**Felis catus PARVA, Parvin alpha**

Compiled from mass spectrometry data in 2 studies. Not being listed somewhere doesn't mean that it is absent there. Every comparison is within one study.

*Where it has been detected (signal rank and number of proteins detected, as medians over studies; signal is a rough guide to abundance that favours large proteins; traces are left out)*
* renal cortex | #870 of 2600 (1 study)
* connective tissue | #770 of 1800 (1 study)
* renal medulla | #1100 of 2400 (1 study)